Translation machinery-associated protein 16 (TMA16) in Homo sapiens [Q96EY4] (entries 1 to 295 of 590)

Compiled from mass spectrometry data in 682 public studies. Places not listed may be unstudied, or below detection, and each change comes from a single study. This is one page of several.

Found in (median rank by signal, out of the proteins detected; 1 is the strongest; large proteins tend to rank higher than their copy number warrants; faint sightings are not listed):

  143B cells; #740 of 4500 (1 study)
  NBL-S cells; #700 of 3900 (1 study)
  LNCaP AI cells; #980 of 6700 (1 study)
  JeKo-1 cells; #940 of 5500 (1 study)
  germinal vesicle oocytes; #1100 of 6000 (1 study)
  AMO-1 cells; #890 of 3900 (2 studies, 890 to 900)
  stem cell-derived islets; #1000 of 4700 (1 study)
  HMy2.C1R cells; #1300 of 7700 (1 study)
  BeWo b30 cells; #960 of 4000 (1 study)
  293T cells (Homo sapiens with Severe acute respiratory syndrome coronavirus 2); #1400 of 7600 (1 study)
  293T cells; #1400 of 7600 (1 study)
  SK-MEL-147 cells; #1400 of 8000 (1 study)
  stem cell-derived cerebral organoids; #1200 of 5600 (1 study)
  Merkel cell carcinoma xenograft tumor (Homo sapiens with Mus musculus); #1700 of 11000 (1 study)
  melanoma; #1400 of 7400 (2 studies, 760 to 2100)
  HEK293T cells (Homo sapiens with Severe acute respiratory syndrome coronavirus 2); #1200 of 5200 (1 study)
  HEL cells; #1300 of 5500 (1 study)
  NLF cells; #1100 of 3600 (1 study)
  telencephalic organoids; #1400 of 5900 (1 study)
  prostate tumor orthograft (Homo sapiens with Mus musculus); #990 of 3000 (1 study)
  colon cancer cells; #1400 of 6100 (1 study)
  KM12SM cells; #1500 of 6700 (1 study)
  neural progenitor cells; #1500 of 6500 (4 studies, 1300 to 2900)
  KMS-34 cells; #1300 of 4700 (1 study)
  HEL92.1.7 cells; #1500 of 5800 (1 study)
  fibroblasts (Homo sapiens with Human betaherpesvirus 5); #1600 of 6900 (1 study)
  BLM cells; #1800 of 7700 (1 study)
  KM12C cells; #1700 of 6800 (1 study)
  LUHMES cells; #1400 of 4700 (2 studies, 1000 to 1800)
  SK-N-BE(2)-C cells; #1400 of 4700 (1 study)
  RPMI-8226 cells; #1600 of 6200 (2 studies, 1300 to 2000)
  embryoid bodies; #1800 of 7200 (1 study)
  NCI-H1975 cells; #1900 of 7900 (1 study)
  OPM-2 cells; #1900 of 8100 (1 study)
  MEL202 R625G-DEG cells; #1900 of 7900 (1 study)
  SNU-C5 cells (Homo sapiens with Escherichia coli); #2100 of 9100 (1 study)
  B-ALL cells; #930 of 1800 (1 study)
  hESC-derived organoids; #1900 of 7200 (1 study)
  SW620 cells; #1800 of 6800 (3 studies, 1200 to 2900)
  MD55A3 cells; #1900 of 7700 (1 study)
  SNU-C5 cells; #2000 of 8000 (1 study)
  cancer cell lines; #1900 of 6900 (2 studies, 1600 to 2100)
  Huh7 cells (Homo sapiens with Severe acute respiratory syndrome coronavirus 2); #2000 of 7600 (1 study)
  A431 cells; #2000 of 7900 (3 studies, 1900 to 2800)
  Huh7 xenograft tumor (Homo sapiens with Mus musculus); #1500 of 4400 (1 study)
  OV231 cells; #2000 of 7200 (1 study)
  mobilized peripheral blood CD34+ cells; #2100 of 8300 (1 study)
  Ramos cells; #1700 of 5500 (4 studies, 890 to 1900)
  IMR-90 cells; #2000 of 7500 (1 study)
  H9 embryonic stem cells; #1600 of 4600 (1 study)
  SK-BR-3 cells; #1800 of 5600 (3 studies, 1600 to 2300)
  leukemic stem/progenitor cells; #2100 of 7800 (1 study)
  LP-1 cells; #2100 of 8100 (1 study)
  lymphoma cell lines; #2300 of 9100 (1 study)
  MDA-MB-231-LM2 cells; #1800 of 5600 (1 study)
  iPSC-derived neuronal cells; #2100 of 7600 (1 study)
  Jurkat cells; #1900 of 6200 (17 studies, middle half 1400 to 2100)
  double-positive cells; #1800 of 5800 (1 study)
  OV81.2 cells; #2100 of 7200 (1 study)
  MKL-1 cells (Homo sapiens with Merkel cell polyomavirus); #1500 of 3900 (1 study)
  iPS cells; #1500 of 3800 (4 studies, 1200 to 2400)
  CD4+CCR6+ T cells; #1700 of 5000 (1 study)
  Kasumi-1 cells; #1800 of 5200 (2 studies, 1200 to 2300)
  MelJuSo cells; #1800 of 5000 (2 studies, 1700 to 1800)
  H460 cells; #1400 of 3000 (1 study)
  3D bone model; #1500 of 3300 (1 study)
  embryonic stem cells; #2100 of 7200 (5 studies, 1500 to 3200)
  EBC-1 cells; #1800 of 5000 (2 studies, 1400 to 2200)
  SU-DIPGXIII cells; #1300 of 2600 (1 study)
  HEK293 cells; #2100 of 6600 (35 studies, middle half 1800 to 2800)
  Ishikawa cells; #2100 of 6800 (1 study)
  induced pluripotent stem cells; #2300 of 7500 (14 studies, middle half 1800 to 2500)
  colorectal cancer organoids; #2100 of 6300 (2 studies, 1600 to 2500)
  neurons; #2000 of 5800 (1 study)
  SW480 cells; #2300 of 7400 (6 studies, 1400 to 3500)
  RS4;11 cells; #2000 of 5800 (1 study)
  CD34+ hematopoietic stem/progenitor cells; #2200 of 7000 (1 study)
  HCT116 cells; #2000 of 5400 (31 studies, middle half 1600 to 2300)
  H4 cells; #1900 of 5100 (1 study)
  PLB-985 cells; #2100 of 5900 (1 study)
  EOL-1 cells; #2000 of 5900 (1 study)
  iPSC-derived cardiac cells; #2200 of 6800 (1 study)
  RC-K8 cells; #2400 of 7800 (1 study)
  1BR3-hTERT cells; #2300 of 7400 (1 study)
  neural stem cells; #2500 of 8400 (2 studies, 2000 to 2900)
  aortic smooth muscle cells; #2000 of 5300 (1 study)
  teratoma; #1600 of 3400 (1 study)
  T-ALL cells; #1900 of 4800 (2 studies, 710 to 3100)
  SK-N-BE(2) cells; #2200 of 6600 (2 studies, 1700 to 2800)
  T2 cells; #1900 of 4700 (1 study)
  SET-2 cells; #2100 of 5900 (1 study)
  MOLM-13 cells; #2400 of 7600 (2 studies)
  TIG-3 cells; #2300 of 6700 (1 study)
  C1R cells; #1300 of 2200 (1 study)
  SK-N-SH cells (Homo sapiens with Severe acute respiratory syndrome coronavirus 2); #1900 of 4600 (1 study)
  HCC1937 cells; #1800 of 4100 (1 study)
  OCI-AML2 cells; #2000 of 5200 (2 studies, 1600 to 2500)
  MDA-MB-231 cells; #2100 of 5900 (17 studies, middle half 1800 to 2800)
  SUP-T1 cells; #1600 of 3100 (1 study)
  peripheral blood leukocytes; #1800 of 4100 (1 study)
  SD-1 cells; #2100 of 5700 (1 study)
  QBI-293 cells; #2400 of 7000 (1 study)
  giant cell tumor of bone cells; #2400 of 7000 (1 study)
  RPE1 cells; #1900 of 4600 (3 studies, 1900 to 3600)
  MCF-7 cells; #2300 of 6400 (20 studies, middle half 1900 to 2700)
  HMEC-1 cells; #1600 of 3300 (1 study)
  LPS141 cells; #2300 of 6600 (1 study)
  HaCaT cells (Homo sapiens with Human alphaherpesvirus 1); #2200 of 5800 (1 study)
  iPSC-derived cardiomyocytes; #2300 of 6500 (3 studies, 1000 to 3700)
  HAP1 cells; #2400 of 7100 (11 studies, middle half 2000 to 2700)
  mesangial cells; #2400 of 6800 (1 study)
  SF188 cells; #1500 of 2800 (1 study)
  SK-MEL-239 cells; #2000 of 4700 (1 study)
  HT-1080 cells; #2100 of 5000 (5 studies, 1500 to 2800)
  HGEK-16 gingival keratinocytes; #1600 of 3100 (1 study)
  AML blasts; #2200 of 5800 (2 studies, 1800 to 2700)
  Ewing sarcoma cells; #2500 of 7300 (1 study)
  T cells; #1900 of 4200 (4 studies, 1200 to 2900)
  peripheral blood leukemia cells; #2200 of 5600 (3 studies, 2100 to 2500)
  T24 cells; #2300 of 5700 (3 studies, 1700 to 3300)
  trophectoderm-like cells; #2800 of 8600 (1 study)
  SK-MEL-2 cells; #2400 of 6600 (1 study)
  synovial fibroblasts; #1400 of 2200 (1 study)
  HGEK-16 gingival keratinocytes (Homo sapiens with Aggregatibacter aphrophilus); #1700 of 3300 (1 study)
  CCRF-CEM cells; #1800 of 3600 (1 study)
  LGG275 astrocytoma cells; #2200 of 5300 (1 study)
  T-REx-293 cells; #2600 of 7100 (2 studies, 2200 to 2900)
  HL-60 cells; #2300 of 5700 (3 studies, 1100 to 3300)
  LNCaP cells; #2400 of 6400 (4 studies, 850 to 3700)
  ChiPS4 cells; #1900 of 3900 (1 study)
  LOUCY cells; #1800 of 3600 (1 study)
  NT2-D1 cells; #2100 of 4800 (1 study)
  colon organoids; #2700 of 7500 (1 study)
  prostate cancer cells; #2800 of 8400 (2 studies, 2600 to 3000)
  ML-2 cells; #2400 of 5800 (1 study)
  VL-17A cells; #2400 of 6100 (1 study)
  HEK293T cells; #2300 of 5500 (36 studies, middle half 1700 to 2700)
  OCI-AML3 cells; #2100 of 4300 (3 studies, 1700 to 2900)
  LS1034 cells; #2800 of 7900 (1 study)
  iPSC-derived midbrain progenitor cells; #2600 of 6700 (1 study)
  iPSC-derived midbrain dopaminergic neurons; #2600 of 6800 (2 studies, 2300 to 2900)
  ES-2 cells; #2200 of 4800 (1 study)
  naive T cells; #2300 of 5400 (1 study)
  P12-ICHIKAWA cells; #1800 of 3300 (1 study)
  EA.hy926 cells; #2800 of 7900 (2 studies, 2000 to 3700)
  KM12L4a cells; #2400 of 5600 (1 study)
  HD-MB03 cells; #2100 of 4300 (2 studies, 1700 to 2500)
  NALM-6 cells; #2900 of 8100 (1 study)
  A549-ACE2 cells; #2400 of 5700 (2 studies, 2200 to 2600)
  ACH-3P cells; #1600 of 2600 (1 study)
  SKM-1 cells; #2500 of 6000 (1 study)
  imBMEP-A cells; #1900 of 3500 (1 study)
  PeTa cells; #1900 of 3700 (1 study)
  SQ20B cells; #1800 of 3200 (1 study)
  PL-21 cells; #2500 of 5700 (1 study)
  naive pluripotent stem cells; #2100 of 4300 (1 study)
  BE(2)-C cells; #2400 of 5400 (2 studies, 1300 to 3500)
  ALL-SIL cells; #1900 of 3300 (1 study)
  Panc-1 cells; #2800 of 7200 (4 studies, 2000 to 4200)
  RKO cells; #2500 of 5900 (7 studies, 2000 to 3400)
  HGEK-16 gingival keratinocytes (Homo sapiens with Aggregatibacter aphrophilus with Aggregatibacter actinomycetemcomitans); #1900 of 3300 (1 study)
  DLD-1 cells; #2400 of 5200 (6 studies, 1500 to 3800)
  HGEK-16 gingival keratinocytes (Homo sapiens with Aggregatibacter actinomycetemcomitans); #1900 of 3300 (1 study)
  monocytes; #2000 of 3900 (1 study)
  2102Ep cells; #1900 of 3200 (1 study)
  SCC61 cells; #1900 of 3300 (1 study)
  kidney organoids; #2100 of 3800 (2 studies, 1800 to 2300)
  MIA PaCa-2 cells; #2600 of 6100 (9 studies, middle half 2100 to 2800)
  NB4 cells; #2300 of 4900 (2 studies, 2200 to 2500)
  K562 cells; #2700 of 6500 (18 studies, middle half 2000 to 3300)
  ME-1 cells; #2500 of 5800 (1 study)
  JJN-3 cells; #3100 of 8400 (1 study)
  HCT-15 cells; #2600 of 5900 (2 studies, 2300 to 2900)
  Huh7 cells; #2900 of 7500 (8 studies, middle half 2500 to 3300)
  MV4-11 cells; #2700 of 6300 (6 studies, 1300 to 4000)
  peripheral blood AML blasts; #2500 of 5500 (1 study)
  HSC-6 cells; #1900 of 3200 (1 study)
  PEO1 cells; #2700 of 6300 (1 study)
  glioblastoma cells; #2500 of 5400 (2 studies, 1700 to 3300)
  osteosarcoma cells; #2900 of 7100 (1 study)
  intermediate monocytes; #2200 of 4100 (1 study)
  JSQ-3 cells; #2000 of 3300 (1 study)
  H1944 cells; #1800 of 2700 (1 study)
  neuroblastoma cells; #2100 of 3800 (1 study)
  frontal lobe; #1900 of 3000 (1 study)
  lentoid bodies; #3200 of 8700 (1 study)
  fibroblasts; #3000 of 7300 (3 studies, 2100 to 3600)
  WaGa cells (Homo sapiens with Merkel cell polyomavirus); #2200 of 4200 (1 study)
  hTERT RPE-1 cells; #2900 of 7100 (3 studies, 2000 to 3200)
  UT-7 cells; #2700 of 5900 (1 study)
  HLE-B3 cells; #2400 of 4600 (1 study)
  BT-549 cells; #3000 of 7200 (2 studies, 2900 to 3000)
  skin tumor; #2800 of 6500 (1 study)
  GSC456 glioblastoma stem cells; #2900 of 7000 (1 study)
  Capan-2 cells; #2500 of 4900 (1 study)
  A375 cells; #2700 of 6000 (13 studies, middle half 2100 to 3100)
  22Rv1 cells; #2600 of 5600 (6 studies, 1100 to 3300)
  iPSC-derived neurons; #2900 of 6900 (5 studies, 2200 to 5400)
  H441 cells; #3100 of 7700 (2 studies, 2600 to 3600)
  ovarian clear cell carcinoma cells; #2800 of 6100 (1 study)
  SH-SY5Y cells; #3100 of 7500 (11 studies, middle half 2400 to 3900)
  Ewing sarcoma xenograft tumors (Homo sapiens with Mus musculus); #2600 of 5600 (1 study)
  A549-ACE2 cells (Homo sapiens with Severe acute respiratory syndrome coronavirus 2); #2700 of 5700 (3 studies, 2200 to 3900)
  HSB-2 cells; #2000 of 3300 (1 study)
  MOLT-4 cells; #2700 of 5600 (2 studies)
  OCI-AML5 cells; #2700 of 5900 (1 study)
  HEK293A cells; #2400 of 4400 (1 study)
  A549 cells (Homo sapiens with Influenza A virus); #3300 of 8600 (3 studies, 2800 to 3600)
  JHOC-5 cells; #3000 of 6900 (2 studies, 2900 to 3100)
  MM.1S cells; #2700 of 5600 (8 studies, middle half 2000 to 2900)
  CD4+ T cells; #3200 of 7700 (2 studies, 2400 to 4000)
  Huh7 cells (Homo sapiens with MERS coronavirus); #3000 of 6900 (1 study)
  HPNE cells; #2500 of 4900 (1 study)
  MDA-MB-415 cells; #2300 of 4000 (1 study)
  breast; #2800 of 5900 (1 study)
  MM6 cells; #2800 of 5900 (1 study)
  1321N1 cells; #3800 of 11000 (1 study)
  OVCAR-3 cells; #3400 of 8700 (2 studies, 2400 to 4400)
  bone marrow plasma cells; #2600 of 4900 (2 studies, 1200 to 4000)
  memory T cells; #2700 of 5500 (1 study)
  OECM-1 cells; #3000 of 6700 (1 study)
  SU.86.86 cells; #3200 of 7900 (1 study)
  SIG-M5 cells; #2800 of 5800 (1 study)
  HepG2 cells; #3100 of 7200 (15 studies, middle half 2600 to 3500)
  gastric cancer cell lines; #3200 of 7500 (1 study)
  THP-1 cells; #2700 of 5600 (12 studies, middle half 2500 to 3400)
  tumor pericytes; #2700 of 5600 (1 study)
  CD34+ bone marrow cells; #2400 of 4100 (1 study)
  A2780 cells; #3100 of 7300 (3 studies, 2400 to 3900)
  KARPAS-45 cells; #2100 of 3400 (1 study)
  pluripotent stem cells; #2800 of 5600 (1 study)
  OMM2.5 cells; #2100 of 3400 (1 study)
  HT-29 cells; #3200 of 7500 (5 studies, 1300 to 4000)
  HFFF2 cells; #3000 of 6700 (1 study)
  pericytes (Homo sapiens with Severe acute respiratory syndrome coronavirus 2); #3000 of 6500 (1 study)
  Mono-Mac-6 cells; #2900 of 6000 (1 study)
  NCI-H1568 cells; #3200 of 7200 (1 study)
  U937 cells; #2900 of 5800 (5 studies, 2600 to 3300)
  MUTZ-3 cells; #2400 of 4200 (1 study)
  pericytes (Homo sapiens with Human immunodeficiency virus 1 with Severe acute respiratory syndrome coronavirus 2); #3000 of 6500 (1 study)
  bone marrow mesenchymal stem cells; #3200 of 7100 (1 study)
  SK-N-BE(2) cells (Homo sapiens with Human alphaherpesvirus 3); #2800 of 5600 (1 study)
  A549-hACE2 cells; #3100 of 6700 (1 study)
  A549-hACE2 cells (Homo sapiens with Severe acute respiratory syndrome coronavirus 2); #3100 of 6700 (1 study)
  MEG-01 cells; #3200 of 7300 (2 studies, 2900 to 3600)
  RPTEC/TERT1 cells; #2400 of 4000 (1 study)
  cultured cancer cells; #3500 of 8300 (1 study)
  PSN1 cells; #3600 of 8900 (1 study)
  A549 cells (Homo sapiens with Severe acute respiratory syndrome coronavirus 2); #2600 of 4500 (3 studies, 1900 to 3400)
  lung adenocarcinoma cells; #3200 of 7100 (2 studies, 1700 to 4800)
  Huh7 cells (Homo sapiens with SARS coronavirus); #3100 of 6500 (1 study)
  pleura; #2900 of 5500 (1 study)
  Burkitt lymphoma tumor; #2700 of 4900 (1 study)
  U1 cells (Homo sapiens with Human immunodeficiency virus 1); #3100 of 6400 (1 study)
  medulloblastoma; #3400 of 7700 (2 studies, 3100 to 3700)
  HEK293 Flp-In cells; #3600 of 8400 (1 study)
  breast tumor; #3200 of 6700 (1 study)
  metastatic pancreatic ductal adenocarcinoma tumor; #3200 of 7000 (1 study)
  PC-3 cells; #3300 of 7200 (6 studies, 3000 to 4900)
  A549 cells (Homo sapiens with Influenza B virus); #2800 of 5300 (1 study)
  choroid plexus organoids; #3100 of 6300 (1 study)
  midbrain organoids; #3100 of 6300 (1 study)
  mesenchymal stem cells; #3200 of 6900 (2 studies, 3000 to 3500)
  MRC-5 cells; #2300 of 3500 (1 study)
  KG-1 cells; #3000 of 6000 (1 study)
  AC16 cells (Homo sapiens with Severe acute respiratory syndrome coronavirus 2); #2600 of 4400 (1 study)
  SaOS-2 cells; #3300 of 7000 (1 study)
  pancreatic cancer cells; #3300 of 7000 (2 studies, 1900 to 4800)
  DAOY cells; #3300 of 7000 (1 study)
  Hs 578T cells; #3000 of 5800 (1 study)
  HBEC3-KT cells; #2700 of 4600 (1 study)
  cancer-associated fibroblasts; #3300 of 6700 (2 studies, 2100 to 4400)
  OE33 cells; #2900 of 5500 (1 study)
  A1847 cells; #2700 of 4400 (1 study)
  MDA-MB-468 cells; #3100 of 6200 (4 studies, 2500 to 4500)
  activated CD4+ T cells; #2400 of 3400 (1 study)
  dental pulp stem cells; #2600 of 4400 (1 study)
  HFF-1 cells; #3200 of 6500 (2 studies, 2500 to 4000)
  A549 cells; #3400 of 7300 (17 studies, middle half 2900 to 3800)
  OKF6/TERT1 cells; #2600 of 4100 (1 study)
  VCaP cells; #3200 of 6300 (2 studies, 3100 to 3300)
  AML cells; #3100 of 6000 (3 studies, 2000 to 3800)
  cerebral organoids; #3200 of 6100 (5 studies, 2100 to 4800)
  articular chondrocytes; #3500 of 7200 (1 study)
  KG-1a cells; #3200 of 6000 (1 study)
  U2OS cells; #3400 of 6700 (9 studies, middle half 2500 to 3800)
  NB1 cells; #3800 of 8300 (2 studies, 3300 to 4200)
  SCaBER cells; #3000 of 5400 (1 study)
  iPSC-derived myoblasts; #3100 of 5700 (1 study)
  SK-OV-3 cells; #2900 of 4900 (2 studies, 2400 to 3300)
  CD4+ CAR-T cells; #2900 of 5100 (1 study)
  TEX cells; #3400 of 6800 (1 study)
  LM2 cells; #3500 of 7400 (1 study)
  HMC3 cells; #3700 of 8100 (2 studies, 3300 to 4200)
  SUM159PT cells; #3100 of 5600 (5 studies, 2400 to 3100)